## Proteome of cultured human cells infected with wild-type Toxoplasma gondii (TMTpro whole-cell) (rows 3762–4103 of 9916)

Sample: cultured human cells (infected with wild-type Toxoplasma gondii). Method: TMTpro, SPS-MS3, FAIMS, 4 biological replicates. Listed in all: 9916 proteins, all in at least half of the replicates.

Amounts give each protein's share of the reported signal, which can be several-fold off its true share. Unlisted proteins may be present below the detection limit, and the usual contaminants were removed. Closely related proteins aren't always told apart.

• TGGT1_238230 (Ser/Thr phosphatase family protein) from Toxoplasma gondii: 40 ppm
• FKBP5 (Peptidyl-prolyl cis-trans isomerase FKBP5) from Homo sapiens: 40 ppm
• PFDN5 (Prefoldin subunit 5) from Homo sapiens: 40 ppm
• TGGT1_316680 (RNA pseudouridine synthase superfamily protein) from Toxoplasma gondii: 39 ppm
• CARS1 (Cysteine--tRNA ligase, cytoplasmic) from Homo sapiens: 39 ppm
• CUL2 (Cullin-2) from Homo sapiens: 39 ppm
• HEXIM1 (Protein HEXIM1) from Homo sapiens: 39 ppm
• TGGT1_313690 (Sel1 repeat-containing protein) from Toxoplasma gondii: 39 ppm
• GTF3C2 (General transcription factor 3C polypeptide 2) from Homo sapiens: 39 ppm
• TGGT1_214220 (Uncharacterized protein) from Toxoplasma gondii: 39 ppm
• ETFDH (Electron transfer flavoprotein-ubiquinone oxidoreductase, mitochondrial) from Homo sapiens: 39 ppm
• SCML2 (Sex comb on midleg-like protein 2) from Homo sapiens: 39 ppm
• ARPC4 (Actin-related protein 2/3 complex subunit 4) from Homo sapiens: 39 ppm
• TGGT1_316330 (Superoxide dismutase [Fe]) from Toxoplasma gondii: 39 ppm
• CSNK2A2 (Casein kinase II subunit alpha') from Homo sapiens: 39 ppm
• GPX1 (Glutathione peroxidase 1) from Homo sapiens: 39 ppm
• TGGT1_315700 (GYF domain-containing protein) from Toxoplasma gondii: 39 ppm
• TGGT1_207770 (PCI domain-containing protein) from Toxoplasma gondii: 39 ppm
• ABT1 (Activator of basal transcription 1) from Homo sapiens: 39 ppm
• STAT3 (Signal transducer and activator of transcription 3) from Homo sapiens: 39 ppm
• CPNE3 (Copine-3) from Homo sapiens: 39 ppm
• TGGT1_290920 (Oxidoreductase, 2OG-Fe(II) oxygenase family protein) from Toxoplasma gondii: 39 ppm
• CCPG1 (Cell cycle progression protein 1) from Homo sapiens: 39 ppm
• TGGT1_235370 (Protein kinase domain-containing protein) from Toxoplasma gondii: 39 ppm
• TMEM237 (Transmembrane protein 237) from Homo sapiens: 39 ppm
• TGGT1_290260 (Thioredoxin family Trp26 protein) from Toxoplasma gondii: 39 ppm
• TGGT1_244150 (Glycerate kinase) from Toxoplasma gondii: 39 ppm
• TGGT1_319720 (Uncharacterized protein) from Toxoplasma gondii: 39 ppm
• SPTLC2 (Serine palmitoyltransferase 2) from Homo sapiens: 39 ppm
• TRIR (Telomerase RNA component interacting RNase) from Homo sapiens: 39 ppm
• TGGT1_267430 (DnaJ domain-containing protein) from Toxoplasma gondii: 39 ppm
• RBPJ (Recombining binding protein suppressor of hairless) from Homo sapiens: 39 ppm
• PURA (Transcriptional activator protein Pur-alpha) from Homo sapiens: 39 ppm
• TGGT1_214990 (PAP/OAS1 substrate-binding-related domain-containing protein) from Toxoplasma gondii: 39 ppm
• CENPU (Centromere protein U) from Homo sapiens: 39 ppm
• MORF4L1 (Mortality factor 4-like protein 1) from Homo sapiens: 39 ppm
• SLK (STE20-like serine/threonine-protein kinase) from Homo sapiens: 39 ppm
• RPS19BP1 (Active regulator of SIRT1) from Homo sapiens: 39 ppm
• TGGT1_226720 (Translin family protein) from Toxoplasma gondii: 39 ppm
• TGGT1_255690 (2-C-methyl-D-erythritol 2,4-cyclodiphosphate synthase) from Toxoplasma gondii: 39 ppm
• NDUFA7 (NADH dehydrogenase [ubiquinone] 1 alpha subcomplex subunit 7) from Homo sapiens: 39 ppm
• SDC4 (Syndecan-4) from Homo sapiens: 39 ppm
• ERO1A (ERO1-like protein alpha) from Homo sapiens: 39 ppm
• TGGT1_254120 (Autophagy-related protein) from Toxoplasma gondii: 39 ppm
• TGGT1_249610 (MIF4G-like type 2 domain-containing protein) from Toxoplasma gondii: 39 ppm
• TGGT1_231350 (glutamine--fructose-6-phosphate transaminase (isomerizing)) from Toxoplasma gondii: 39 ppm
• TGGT1_262390 (Oxidation resistance protein 1) from Toxoplasma gondii: 39 ppm
• BAZ2A (Bromodomain adjacent to zinc finger domain protein 2A) from Homo sapiens: 39 ppm
• OXA1L (Mitochondrial inner membrane protein OXA1L) from Homo sapiens: 38 ppm
• TGGT1_235490 (High-temperature-induced dauer-formation protein) from Toxoplasma gondii: 38 ppm
• CEBPB (CCAAT/enhancer-binding protein beta) from Homo sapiens: 38 ppm
• KIF1C (Kinesin-like protein KIF1C) from Homo sapiens: 38 ppm
• TGGT1_205040 (PGAP1 family protein) from Toxoplasma gondii: 38 ppm
• TGGT1_216600 (DNA-(apurinic or apyrimidinic site) endonuclease) from Toxoplasma gondii: 38 ppm
• NPM3 (Nucleoplasmin-3) from Homo sapiens: 38 ppm
• ZNF106 (Zinc finger protein 106) from Homo sapiens: 38 ppm
• VAMP3 (Vesicle-associated membrane protein 3) from Homo sapiens: 38 ppm
• TGGT1_320160A (Uncharacterized protein) from Toxoplasma gondii: 38 ppm
• GCC2 (GRIP and coiled-coil domain-containing protein 2) from Homo sapiens: 38 ppm
• STT3A (Dolichyl-diphosphooligosaccharide--protein glycosyltransferase subunit STT3A) from Homo sapiens: 38 ppm
• TGGT1_288290 (Uncharacterized protein) from Toxoplasma gondii: 38 ppm
• EIF3M (Eukaryotic translation initiation factor 3 subunit M) from Homo sapiens: 38 ppm
• TGGT1_208320 (Polynucleotide kinase 3 phosphatase) from Toxoplasma gondii: 38 ppm
• UMPS (Uridine 5'-monophosphate synthase) from Homo sapiens: 38 ppm
• TGGT1_272640 (Putative eukaryotic initiation factor-2B, epsilon subunit) from Toxoplasma gondii: 38 ppm
• TGGT1_209280 (Uncharacterized protein) from Toxoplasma gondii: 38 ppm
• TGGT1_222050 (Uncharacterized protein) from Toxoplasma gondii: 38 ppm
• ATP6V1C1 (V-type proton ATPase subunit C 1) from Homo sapiens: 38 ppm
• HBS1L (HBS1-like protein) from Homo sapiens: 38 ppm
• TGGT1_239400 (Uncharacterized protein) from Toxoplasma gondii: 38 ppm
• NPR3 (Atrial natriuretic peptide receptor 3) from Homo sapiens: 38 ppm
• FKBP2 (Peptidyl-prolyl cis-trans isomerase FKBP2) from Homo sapiens: 38 ppm
• TGGT1_248420 (Transporter) from Toxoplasma gondii: 38 ppm
• HMG20A (High mobility group protein 20A) from Homo sapiens: 38 ppm
• ARHGDIA (Rho GDP-dissociation inhibitor 1) from Homo sapiens: 38 ppm
• ZNF687 (Zinc finger protein 687) from Homo sapiens: 38 ppm
• TGGT1_264440 (Signal recognition particle receptor subunit beta) from Toxoplasma gondii: 38 ppm
• TGGT1_321420 (Kelch repeat-containing protein) from Toxoplasma gondii: 38 ppm
• TNPO1 (Transportin-1) from Homo sapiens: 38 ppm
• DHCR24 (Delta(24)-sterol reductase) from Homo sapiens: 38 ppm
• ATP2C1 (Calcium-transporting ATPase type 2C member 1) from Homo sapiens: 38 ppm
• TGGT1_203150 (Uncharacterized protein) from Toxoplasma gondii: 38 ppm
• FDX1 (Adrenodoxin, mitochondrial) from Homo sapiens: 38 ppm
• TGGT1_289620 (Dipeptidyl peptidase 1) from Toxoplasma gondii: 38 ppm
• EXOSC8 (Exosome complex component RRP43) from Homo sapiens: 38 ppm
• TMA16 (Translation machinery-associated protein 16) from Homo sapiens: 38 ppm
• YWHAQ (14-3-3 protein theta) from Homo sapiens: 38 ppm
• EXOSC3 (Exosome complex component RRP40) from Homo sapiens: 38 ppm
• TGGT1_240250 (Macro domain-containing protein) from Toxoplasma gondii: 38 ppm
• TGGT1_255340 (Tetratricopeptide repeat-containing protein) from Toxoplasma gondii: 38 ppm
• MBD2 (Methyl-CpG-binding domain protein 2) from Homo sapiens: 38 ppm
• ANKRD11 (Ankyrin repeat domain-containing protein 11) from Homo sapiens: 38 ppm
• THNSL1 (Threonine synthase-like 1) from Homo sapiens: 37 ppm
• ATP5F1D (ATP synthase F(1) complex subunit delta, mitochondrial) from Homo sapiens: 37 ppm
• TGGT1_270865 (Putative adenylate cyclase) from Toxoplasma gondii: 37 ppm
• TEX10 (Testis-expressed protein 10) from Homo sapiens: 37 ppm
• TGGT1_219300 (Ran binding protein) from Toxoplasma gondii: 37 ppm
• TGGT1_234390 (Uncharacterized protein) from Toxoplasma gondii: 37 ppm
• ZNF512B (Zinc finger protein 512B) from Homo sapiens: 37 ppm
• ESS2 (Splicing factor ESS-2 homolog) from Homo sapiens: 37 ppm
• CEP131 (Centrosomal protein of 131 kDa) from Homo sapiens: 37 ppm
• C19orf47 (Uncharacterized protein C19orf47) from Homo sapiens: 37 ppm
• DCTPP1 (dCTP pyrophosphatase 1) from Homo sapiens: 37 ppm
• UACA (Uveal autoantigen with coiled-coil domains and ankyrin repeats) from Homo sapiens: 37 ppm
• ITPR1 (Inositol 1,4,5-trisphosphate-gated calcium channel ITPR1) from Homo sapiens: 37 ppm
• TGGT1_210960 (Putative replication factor C subunit 4) from Toxoplasma gondii: 37 ppm
• TGGT1_255910 (Putative PfMNL-2 CISD1 family iron-sulfur protein) from Toxoplasma gondii: 37 ppm
• EDF1 (Endothelial differentiation-related factor 1) from Homo sapiens: 37 ppm
• TGGT1_209140 (Anti-silencing protein, ASF1 family protein) from Toxoplasma gondii: 37 ppm
• CLSPN (Claspin) from Homo sapiens: 37 ppm
• SDF2L1 (Stromal cell-derived factor 2-like protein 1) from Homo sapiens: 37 ppm
• HDGFL2 (Hepatoma-derived growth factor-related protein 2) from Homo sapiens: 37 ppm
• MTARC2 (Mitochondrial amidoxime reducing component 2) from Homo sapiens: 37 ppm
• TGGT1_224280 (CPSF A subunit region protein) from Toxoplasma gondii: 37 ppm
• TCEA1 (Transcription elongation factor A protein 1) from Homo sapiens: 37 ppm
• TGGT1_210380 (Transmembrane protein 184A) from Toxoplasma gondii: 37 ppm
• PSMG2 (Proteasome assembly chaperone 2) from Homo sapiens: 37 ppm
• PLA2G4A (Cytosolic phospholipase A2) from Homo sapiens: 37 ppm
• TGGT1_262400 (Lipase) from Toxoplasma gondii: 37 ppm
• ERBIN (Erbin) from Homo sapiens: 37 ppm
• AKAP17A (A-kinase anchor protein 17A) from Homo sapiens: 37 ppm
• TGGT1_239885 (non-specific serine/threonine protein kinase) from Toxoplasma gondii: 37 ppm
• FOS (Protein c-Fos) from Homo sapiens: 37 ppm
• PITPNB (Phosphatidylinositol transfer protein beta isoform) from Homo sapiens: 37 ppm
• LASP1 (LIM and SH3 domain protein 1) from Homo sapiens: 37 ppm
• TGGT1_230060 (N-alpha-acetyltransferase 40) from Toxoplasma gondii: 37 ppm
• HSPA13 (Heat shock 70 kDa protein 13) from Homo sapiens: 37 ppm
• ATF7IP (Activating transcription factor 7-interacting protein 1) from Homo sapiens: 37 ppm
• KIRREL1 (Kin of IRRE-like protein 1) from Homo sapiens: 37 ppm
• DPYSL2 (Dihydropyrimidinase-related protein 2) from Homo sapiens: 37 ppm
• TGGT1_229290 (Kelch repeat-containing protein) from Toxoplasma gondii: 37 ppm
• NPLOC4 (Nuclear protein localization protein 4 homolog) from Homo sapiens: 37 ppm
• TGGT1_230100 (ER membrane protein complex subunit 3) from Toxoplasma gondii: 37 ppm
• CENPC (Centromere protein C) from Homo sapiens: 37 ppm
• MVP (Major vault protein) from Homo sapiens: 37 ppm
• TGGT1_208750 (RWD domain-containing protein) from Toxoplasma gondii: 37 ppm
• CSNK1A1 (Casein kinase I isoform alpha) from Homo sapiens: 37 ppm
• TGGT1_320490 (N-acyl-phosphatidylethanolamine-hydrolyzing phospholipase D family protein) from Toxoplasma gondii: 37 ppm
• TGGT1_224960 (Preprotein translocase subunit Sec66) from Toxoplasma gondii: 37 ppm
• TGGT1_305940 (RING-type E3 ubiquitin transferase) from Toxoplasma gondii: 37 ppm
• GHITM (Growth hormone-inducible transmembrane protein) from Homo sapiens: 37 ppm
• TGGT1_244000 (ATP-dependent RNA helicase) from Toxoplasma gondii: 37 ppm
• HUWE1 (E3 ubiquitin-protein ligase HUWE1) from Homo sapiens: 37 ppm
• GSS (Glutathione synthetase) from Homo sapiens: 37 ppm
• SGO2 (Shugoshin 2) from Homo sapiens: 37 ppm
• UAP1 (UDP-N-acetylhexosamine pyrophosphorylase) from Homo sapiens: 37 ppm
• TGGT1_225120 (Uncharacterized protein) from Toxoplasma gondii: 37 ppm
• TGGT1_215040 (HEAT repeat-containing protein) from Toxoplasma gondii: 37 ppm
• MARK2 (Serine/threonine-protein kinase MARK2) from Homo sapiens: 37 ppm
• KMT2B (Histone-lysine N-methyltransferase 2B) from Homo sapiens: 37 ppm
• TGGT1_227910 (Uncharacterized protein) from Toxoplasma gondii: 37 ppm
• VWA8 (von Willebrand factor A domain-containing protein 8) from Homo sapiens: 37 ppm
• EARS2 (Nondiscriminating glutamyl-tRNA synthetase EARS2, mitochondrial) from Homo sapiens: 37 ppm
• TGGT1_213300 (Uncharacterized protein) from Toxoplasma gondii: 37 ppm
• TGGT1_295370 (Uncharacterized protein) from Toxoplasma gondii: 36 ppm
• TGGT1_213610 (Transmembrane protein) from Toxoplasma gondii: 36 ppm
• DRG2 (Developmentally-regulated GTP-binding protein 2) from Homo sapiens: 36 ppm
• PWP1 (Periodic tryptophan protein 1 homolog) from Homo sapiens: 36 ppm
• GTF2B (Transcription initiation factor IIB) from Homo sapiens: 36 ppm
• TGGT1_208490 (CP-type G domain-containing protein) from Toxoplasma gondii: 36 ppm
• EIF2A (Eukaryotic translation initiation factor 2A) from Homo sapiens: 36 ppm
• INTS13 (Integrator complex subunit 13) from Homo sapiens: 36 ppm
• TGGT1_258230 (Rhoptry kinase family protein ROP20) from Toxoplasma gondii: 36 ppm
• RRP9 (U3 small nucleolar RNA-interacting protein 2) from Homo sapiens: 36 ppm
• TGGT1_240050 (Uncharacterized protein) from Toxoplasma gondii: 36 ppm
• CLNS1A (Methylosome subunit pICln) from Homo sapiens: 36 ppm
• TGGT1_289290 (Uncharacterized protein) from Toxoplasma gondii: 36 ppm
• TGGT1_279320 (Poly(A) RNA polymerase mitochondrial-like central palm domain-containing protein) from Toxoplasma gondii: 36 ppm
• HMGN5 (High mobility group nucleosome-binding domain-containing protein 5) from Homo sapiens: 36 ppm
• PDE12 (2',5'-phosphodiesterase 12) from Homo sapiens: 36 ppm
• TGGT1_281620 (Aldo/keto reductase family oxidoreductase) from Toxoplasma gondii: 36 ppm
• ABCE1 (ATP-binding cassette sub-family E member 1) from Homo sapiens: 36 ppm
• TGGT1_312480 (uracil phosphoribosyltransferase) from Toxoplasma gondii: 36 ppm
• DLG5 (Disks large homolog 5) from Homo sapiens: 36 ppm
• MRPL48 (Large ribosomal subunit protein mL48) from Homo sapiens: 36 ppm
• SLX9 (Ribosome biogenesis protein SLX9 homolog) from Homo sapiens: 36 ppm
• SRPK1 (SRSF protein kinase 1) from Homo sapiens: 36 ppm
• CHCHD6 (MICOS complex subunit MIC25) from Homo sapiens: 36 ppm
• TSPYL1 (Testis-specific Y-encoded-like protein 1) from Homo sapiens: 36 ppm
• TGGT1_289980 (HAD hydrolase, family IIA protein) from Toxoplasma gondii: 36 ppm
• UFC1 (Ubiquitin-fold modifier-conjugating enzyme 1) from Homo sapiens: 36 ppm
• FECH (Ferrochelatase, mitochondrial) from Homo sapiens: 36 ppm
• TGGT1_297420 (Putative beta-tubulin cofactor D) from Toxoplasma gondii: 36 ppm
• TGGT1_201150 (Heavy metal translocating P-type ATPase subfamily protein) from Toxoplasma gondii: 36 ppm
• TGGT1_247195 (Microneme protein MIC15) from Toxoplasma gondii: 36 ppm
• ATP6V1G1 (V-type proton ATPase subunit G 1) from Homo sapiens: 36 ppm
• TXLNG (Gamma-taxilin) from Homo sapiens: 36 ppm
• GTPBP10 (GTP-binding protein 10) from Homo sapiens: 36 ppm
• COPS8 (COP9 signalosome complex subunit 8) from Homo sapiens: 36 ppm
• HOXC11 (Homeobox protein Hox-C11) from Homo sapiens: 36 ppm
• CHMP1B (Charged multivesicular body protein 1b) from Homo sapiens: 36 ppm
• TGGT1_289770 (Mu1 adaptin) from Toxoplasma gondii: 36 ppm
• TGGT1_225890 (PWWP domain-containing protein) from Toxoplasma gondii: 36 ppm
• YTHDC2 (3'-5' RNA helicase YTHDC2) from Homo sapiens: 36 ppm
• TM9SF1 (Transmembrane 9 superfamily member 1) from Homo sapiens: 36 ppm
• TGGT1_247330 (Symplekin C-terminal domain-containing protein) from Toxoplasma gondii: 36 ppm
• ZNF462 (Zinc finger protein 462) from Homo sapiens: 36 ppm
• CISD2 (CDGSH iron-sulfur domain-containing protein 2) from Homo sapiens: 36 ppm
• TGGT1_280700 (Arginine decarboxylase) from Toxoplasma gondii: 36 ppm
• TGGT1_221580 (Cap-specific mRNA (nucleoside-2'-O-)-methyltransferase 1) from Toxoplasma gondii: 36 ppm
• GOT1 (Aspartate aminotransferase, cytoplasmic) from Homo sapiens: 36 ppm
• TGGT1_209890 (Uncharacterized protein) from Toxoplasma gondii: 36 ppm
• ITGA1 (Integrin alpha-1) from Homo sapiens: 36 ppm
• TGGT1_310960 (Putative vacuolar atp synthase subunit f) from Toxoplasma gondii: 36 ppm
• YTHDF2 (YTH domain-containing family protein 2) from Homo sapiens: 36 ppm
• UNC45A (Protein unc-45 homolog A) from Homo sapiens: 35 ppm
• SLMAP (Sarcolemmal membrane-associated protein) from Homo sapiens: 35 ppm
• SRP19 (Signal recognition particle 19 kDa protein) from Homo sapiens: 35 ppm
• ADH5 (Alcohol dehydrogenase class-3) from Homo sapiens: 35 ppm
• TGGT1_290720 (Putative vacuolar proton translocating ATPase subunit) from Toxoplasma gondii: 35 ppm
• MFF (Mitochondrial fission factor) from Homo sapiens: 35 ppm
• JAK1 (Tyrosine-protein kinase JAK1) from Homo sapiens: 35 ppm
• TGGT1_291980 (HECT-domain (Ubiquitin-transferase) domain-containing protein) from Toxoplasma gondii: 35 ppm
• ACOX1 (Peroxisomal acyl-coenzyme A oxidase 1) from Homo sapiens: 35 ppm
• GPT2 (Alanine aminotransferase 2) from Homo sapiens: 35 ppm
• TGGT1_234270 (Uncharacterized protein) from Toxoplasma gondii: 35 ppm
• ENG (Endoglin) from Homo sapiens: 35 ppm
• PACSIN2 (Protein kinase C and casein kinase substrate in neurons protein 2) from Homo sapiens: 35 ppm
• RMDN3 (Regulator of microtubule dynamics protein 3) from Homo sapiens: 35 ppm
• TGGT1_308040 (ZPR1 zinc finger domain-containing protein) from Toxoplasma gondii: 35 ppm
• SFXN3 (Sideroflexin-3) from Homo sapiens: 35 ppm
• TWSG1 (Twisted gastrulation protein homolog 1) from Homo sapiens: 35 ppm
• TGGT1_216580 (Uncharacterized protein) from Toxoplasma gondii: 35 ppm
• TGGT1_295320 (Putative embryo sac development arrest EDA7) from Toxoplasma gondii: 35 ppm
• CRKL (Crk-like protein) from Homo sapiens: 35 ppm
• TGGT1_234510 (Ankyrin repeat-containing protein) from Toxoplasma gondii: 35 ppm
• TST (Thiosulfate sulfurtransferase) from Homo sapiens: 35 ppm
• TGGT1_208340 (PH domain-containing protein) from Toxoplasma gondii: 35 ppm
• TGGT1_290960 (Pyruvate phosphate dikinase, pep/pyruvate binding domain-containing protein) from Toxoplasma gondii: 35 ppm
• TGGT1_318490 (SAM-dependent RNA methyltransferase) from Toxoplasma gondii: 35 ppm
• NUP37 (Nucleoporin Nup37) from Homo sapiens: 35 ppm
• LEMD2 (LEM domain-containing protein 2) from Homo sapiens: 35 ppm
• ANXA4 (Annexin A4) from Homo sapiens: 35 ppm
• TGGT1_222370 (SAG-related sequence SRS13) from Toxoplasma gondii: 35 ppm
• FSTL1 (Follistatin-related protein 1) from Homo sapiens: 35 ppm
• TPRN (Taperin) from Homo sapiens: 35 ppm
• TGGT1_268330 (Trs120/TRAPPC9 first Ig-like domain-containing protein) from Toxoplasma gondii: 35 ppm
• TGGT1_205550 (AGC kinase) from Toxoplasma gondii: 35 ppm
• CAAP1 (Caspase activity and apoptosis inhibitor 1) from Homo sapiens: 35 ppm
• PFN2 (Profilin) from Homo sapiens: 35 ppm
• AP3B1 (AP-3 complex subunit beta-1) from Homo sapiens: 35 ppm
• BIRC5 (Baculoviral IAP repeat-containing protein 5) from Homo sapiens: 35 ppm
• TGGT1_291590 (MYND-type domain-containing protein) from Toxoplasma gondii: 35 ppm
• TGGT1_203610 (Putative 3'-5' exoribonuclease csl4) from Toxoplasma gondii: 35 ppm
• CLTB (Clathrin light chain B) from Homo sapiens: 35 ppm
• NDUFAF3 (NADH dehydrogenase [ubiquinone] 1 alpha subcomplex assembly factor 3) from Homo sapiens: 35 ppm
• TGGT1_220270 (Alveolin domain containing intermediate filament IMC6) from Toxoplasma gondii: 35 ppm
• METAP2 (Methionine aminopeptidase 2) from Homo sapiens: 35 ppm
• TGGT1_202572 (Dolichyl-diphosphooligosaccharide--protein glycosyltransferase subunit 1) from Toxoplasma gondii: 35 ppm
• ATXN10 (Ataxin-10) from Homo sapiens: 35 ppm
• CTSA (Lysosomal protective protein) from Homo sapiens: 35 ppm
• LSM12 (Protein LSM12) from Homo sapiens: 35 ppm
• TGGT1_239590 (WD domain, G-beta repeat-containing protein) from Toxoplasma gondii: 35 ppm
• TGGT1_243390 (ER membrane protein complex subunit 7 beta-sandwich domain-containing protein) from Toxoplasma gondii: 35 ppm
• TIMELESS (Protein timeless homolog) from Homo sapiens: 35 ppm
• TGGT1_297120 (Uncharacterized protein) from Toxoplasma gondii: 35 ppm
• PNKP (Bifunctional polynucleotide phosphatase/kinase) from Homo sapiens: 35 ppm
• CTDSPL2 (CTD small phosphatase-like protein 2) from Homo sapiens: 35 ppm
• TGGT1_295000 (Sec1 family protein) from Toxoplasma gondii: 35 ppm
• NDUFA13 (NADH dehydrogenase [ubiquinone] 1 alpha subcomplex subunit 13) from Homo sapiens: 35 ppm
• NOP9 (Nucleolar protein 9) from Homo sapiens: 34 ppm
• GMEB2 (Glucocorticoid modulatory element-binding protein 2) from Homo sapiens: 34 ppm
• TGGT1_226440 (SWI2/SNF2-containing protein RAD16) from Toxoplasma gondii: 34 ppm
• TGGT1_229450 (Uncharacterized protein) from Toxoplasma gondii: 34 ppm
• IDI1 (Isopentenyl-diphosphate Delta-isomerase 1) from Homo sapiens: 34 ppm
• TGGT1_307650 (Uracil-DNA glycosylase) from Toxoplasma gondii: 34 ppm
• IWS1 (Protein IWS1 homolog) from Homo sapiens: 34 ppm
• TGGT1_314000 (Peptide-methionine (R)-S-oxide reductase) from Toxoplasma gondii: 34 ppm
• TGGT1_208300 (CHCH domain-containing protein) from Toxoplasma gondii: 34 ppm
• TGGT1_219460 (Diphthamide biosynthesis protein 2) from Toxoplasma gondii: 34 ppm
• TGGT1_278390 (Toxoplasma gondii family A protein) from Toxoplasma gondii: 34 ppm
• TGGT1_246950 (Uncharacterized protein) from Toxoplasma gondii: 34 ppm
• TGGT1_263630 (Transmembrane protein) from Toxoplasma gondii: 34 ppm
• ZMYND8 (MYND-type zinc finger-containing chromatin reader ZMYND8) from Homo sapiens: 34 ppm
• TGGT1_208350 (RRM domain-containing protein) from Toxoplasma gondii: 34 ppm
• TGGT1_270650 (Deoxyribose-phosphate aldolase) from Toxoplasma gondii: 34 ppm
• TGGT1_289010 (RNA recognition motif-containing protein) from Toxoplasma gondii: 34 ppm
• MFN2 (Mitofusin-2) from Homo sapiens: 34 ppm
• TGGT1_238380 (Uncharacterized protein) from Toxoplasma gondii: 34 ppm
• DDX49 (Probable ATP-dependent RNA helicase DDX49) from Homo sapiens: 34 ppm
• NAA50 (N-alpha-acetyltransferase 50) from Homo sapiens: 34 ppm
• TGGT1_254870 (Uncharacterized protein) from Toxoplasma gondii: 34 ppm
• TGGT1_301170 (SAG-related sequence SRS19D) from Toxoplasma gondii: 34 ppm
• TGGT1_309220 (GTPase activating protein for Arf protein) from Toxoplasma gondii: 34 ppm
• FSAF1 (40S small subunit processome assembly factor 1) from Homo sapiens: 34 ppm
• TGGT1_243410 (peptidylprolyl isomerase) from Toxoplasma gondii: 34 ppm
• TGGT1_310820 (Pre-mRNA-splicing factor SLU7) from Toxoplasma gondii: 34 ppm
• CCDC93 (Coiled-coil domain-containing protein 93) from Homo sapiens: 34 ppm
• PNO1 (RNA-binding protein PNO1) from Homo sapiens: 34 ppm
• ADAM10 (Disintegrin and metalloproteinase domain-containing protein 10) from Homo sapiens: 34 ppm
• TGGT1_273030 (Phosphoglycerate mutase family protein) from Toxoplasma gondii: 34 ppm
• TGGT1_310860 (U5 snRNP-specific protein) from Toxoplasma gondii: 34 ppm
• ARMC1 (Armadillo repeat-containing protein 1) from Homo sapiens: 34 ppm
• SERPINB1 (Leukocyte elastase inhibitor) from Homo sapiens: 34 ppm
• RLF (Zinc finger protein Rlf) from Homo sapiens: 34 ppm
• TGGT1_232380 (WD domain, G-beta repeat-containing protein) from Toxoplasma gondii: 34 ppm
• TGGT1_221400 (Uncharacterized protein) from Toxoplasma gondii: 34 ppm
• DST (Dystonin) from Homo sapiens: 34 ppm
• RECQL (ATP-dependent DNA helicase Q1) from Homo sapiens: 34 ppm
• MRPS28 (Small ribosomal subunit protein bS1m) from Homo sapiens: 34 ppm
• NFU1 (NFU1 iron-sulfur cluster scaffold homolog, mitochondrial) from Homo sapiens: 34 ppm
• XRCC1 (DNA repair protein XRCC1) from Homo sapiens: 34 ppm
• TGGT1_286710 (Zinc finger, c2h2 type domain-containing protein) from Toxoplasma gondii: 34 ppm
• NAPA (Alpha-soluble NSF attachment protein) from Homo sapiens: 34 ppm
• SETD1A (Histone-lysine N-methyltransferase SETD1A) from Homo sapiens: 34 ppm
• PGM3 (Phosphoacetylglucosamine mutase) from Homo sapiens: 34 ppm
• LYRM7 (Complex III assembly factor LYRM7) from Homo sapiens: 34 ppm
• TGGT1_208780 (SUMO-conjugating enzyme UBC9) from Toxoplasma gondii: 34 ppm
• TEX264 (Testis-expressed protein 264) from Homo sapiens: 34 ppm
• TGGT1_232830 (V-type proton ATPase subunit a) from Toxoplasma gondii: 34 ppm
• YIPF3 (Protein YIPF3) from Homo sapiens: 34 ppm
• TGGT1_248880 (GTPase RAB7) from Toxoplasma gondii: 34 ppm
• ZNF318 (Zinc finger protein 318) from Homo sapiens: 34 ppm
• GUK1 (Guanylate kinase) from Homo sapiens: 34 ppm
• TGGT1_221970 (DUF2423 domain-containing protein) from Toxoplasma gondii: 34 ppm
• ESCO2 (N-acetyltransferase ESCO2) from Homo sapiens: 34 ppm
• BST2 (Bone marrow stromal antigen 2) from Homo sapiens: 34 ppm
• CIZ1 (Cip1-interacting zinc finger protein) from Homo sapiens: 34 ppm
• TGGT1_261960 (C2H2-type domain-containing protein) from Toxoplasma gondii: 34 ppm
• TGGT1_295070 (Helicase associated domain (Ha2) protein) from Toxoplasma gondii: 33 ppm
• TGGT1_212880 (Surface antigen repeat-containing protein) from Toxoplasma gondii: 33 ppm
• TGGT1_263560 (Uncharacterized protein) from Toxoplasma gondii: 33 ppm
• CPT1A (Carnitine O-palmitoyltransferase 1, liver isoform) from Homo sapiens: 33 ppm
• TGGT1_216620 (EF hand domain-containing protein) from Toxoplasma gondii: 33 ppm
• POLR1C (DNA-directed RNA polymerases I and III subunit RPAC1) from Homo sapiens: 33 ppm
• RBM45 (RNA-binding protein 45) from Homo sapiens: 33 ppm
• POLD3 (DNA polymerase delta subunit 3) from Homo sapiens: 33 ppm
• RBM12 (RNA-binding protein 12) from Homo sapiens: 33 ppm
• TGGT1_309050 (Alpha and gamma adaptin-binding protein p34) from Toxoplasma gondii: 33 ppm
• ACBD5 (Acyl-CoA-binding domain-containing protein 5) from Homo sapiens: 33 ppm
• TGGT1_234490 (tRNA(Phe) 7-[(3-amino-3-carboxypropyl)-4-demethylwyosine(37)-N(4)]-methyltransferase) from Toxoplasma gondii: 33 ppm
• NAPG (Gamma-soluble NSF attachment protein) from Homo sapiens: 33 ppm
• MAP1B (Microtubule-associated protein 1B) from Homo sapiens: 33 ppm
• TENT4B (Terminal nucleotidyltransferase 4B) from Homo sapiens: 33 ppm
• TGGT1_286050 (Tic22-like family protein) from Toxoplasma gondii: 33 ppm
• BCKDHA (2-oxoisovalerate dehydrogenase subunit alpha, mitochondrial) from Homo sapiens: 33 ppm
• FKBP14 (Peptidyl-prolyl cis-trans isomerase FKBP14) from Homo sapiens: 33 ppm
• TGGT1_224330 (Proteasome activator pa28 beta subunit protein) from Toxoplasma gondii: 33 ppm
• SEC62 (Translocation protein SEC62) from Homo sapiens: 33 ppm
• DYNC1LI1 (Cytoplasmic dynein 1 light intermediate chain 1) from Homo sapiens: 33 ppm
• FAM32A (Protein FAM32A) from Homo sapiens: 33 ppm
• COPB1 (Coatomer subunit beta) from Homo sapiens: 33 ppm